**Gallus gallus ARHGDIA (Uncharacterized protein)**

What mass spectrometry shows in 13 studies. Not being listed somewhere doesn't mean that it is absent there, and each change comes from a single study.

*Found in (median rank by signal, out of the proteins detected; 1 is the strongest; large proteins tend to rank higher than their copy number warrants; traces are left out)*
DT40 cells; #130 of 5100 (2 studies, 110 to 150)
bursa of Fabricius (Gallus gallus with Reticuloendotheliosis virus); #180 of 5600 (1 study)
skeletal muscle; #87 of 1000 (1 study)
midbrain; #460 of 5800 (1 study)
brain; #490 of 6300 (1 study)
chondrogenic micromass culture; #500 of 5900 (1 study)
liver; #430 of 3300 (2 studies, 180 to 680)
breast muscle; #320 of 840 (2 studies, 240 to 390)
embryonic fibroblasts; #690 of 2300 (1 study)
blood plasma; #460 of 660 (1 study)

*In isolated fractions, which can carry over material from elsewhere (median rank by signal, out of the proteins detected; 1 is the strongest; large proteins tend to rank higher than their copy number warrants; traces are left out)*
pectoralis major muscle, sarcoplasmic reticulum; #460 of 1700 (1 study)
DT40 cells, chromatin; #1200 of 4200 (1 study)

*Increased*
day 15 vs day 1 of chondrogenic culture, in chondrogenic micromass cultures from chicken embryonic limb bud chondroprogenitor cells: 3.4× (n=3)
day 6 vs day 1 of chondrogenic culture, in chondrogenic micromass cultures from chicken embryonic limb bud chondroprogenitor cells: 2.5× (n=3)